**Mus musculus Nudt17 (m7GpppN-mRNA hydrolase NUDT17) [Q9CWD3]**

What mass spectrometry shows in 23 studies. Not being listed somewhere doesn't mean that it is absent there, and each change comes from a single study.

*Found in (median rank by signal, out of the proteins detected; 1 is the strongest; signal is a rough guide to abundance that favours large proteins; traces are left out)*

- hippocampus | rank 3600 of 7300 (3 studies, 2800 to 4500)
- peritoneal macrophages | rank 3600 of 6800 (1 study)
- heart | rank 3600 of 5500 (1 study)
- cerebral cortex | rank 4300 of 7200 (3 studies, 4000 to 5600)
- spinal cord macrophages | rank 5000 of 8400 (1 study)
- brain | rank 4800 of 7100 (2 studies, 4400 to 5300)
- cortical neurons | rank 5600 of 8600 (1 study)
- thalamus | rank 6100 of 8800 (1 study)

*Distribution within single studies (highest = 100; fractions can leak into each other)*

- hippocampus 100, cerebral cortex 46

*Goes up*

- brain of C57BL/6J mice | 4 weeks vs 1 week of age | 8.1-fold (n=9)
- L3-5 dorsal root ganglia of 4-week-old male mice | spared nerve injury vs sham, 10 days after surgery | 1.8-fold (n=6)
- mouse embryonic fibroblasts and early iPSC colonies during reprogramming with Yamanaka factors | CYLD-deficient vs wild-type, day 3 of reprogramming | 3.2-fold (n=3)
- mouse EPP2 pancreatic cancer cells with doxycycline-induced Cas9 | Ctu1 knockout vs control, both with 50 nM rapamycin | 1.5-fold (n=5)
- MutuDC dendritic cell line from mouse | CpG vs mock | quantified only in CpG (n=3)
- striatum of 30-week-old male mice | PolgA mtDNA mutator vs wild type, both sedentary | 1.3-fold (n=4)

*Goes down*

- EpCAM+ colonic epithelial cells sorted from distal colon of C57BL/6 mice | wild-type C. rodentium-attached cells (6 dpi) vs uninfected | 1.9-fold (n=3)
- EpCAM+ colonic epithelial cells sorted from distal colon of C57BL/6 mice | CRM12 C. rodentium-attached cells (6 dpi) vs uninfected | 1.9-fold (n=3)
- mouse embryonic stem cells (E14TG2a) differentiated towards epiblast-like cells | 48 h of epiblast-like cell induction vs untreated | quantified only in 0 min (n=4)
- mouse MH22a hepatoma cells | tirapazamine-resistant subline (kept in 5 µM tirapazamine) vs parental line | 1.3-fold (n=3)
- right ventricle of adult mice | high-fat diet, L-NAME and chronic hypoxia vs standard chow diet | 1.6-fold (n=4)
- back skin of adult mice | imiquimod with vehicle gel vs vehicle gel only | 2.4-fold (n=6)
- sorted male germ cells from mouse testis | early pachytene vs zygotene spermatocytes | 1.7-fold (n=3)
- sorted male germ cells from mouse testis | early diplotene vs late pachytene spermatocytes | quantified only in Late pachytene (n=3)
- testes of postnatal day 14 mice | Stra8-Cre Rnu11 (U11 snRNA) knockout vs control | 1.7-fold (n=3)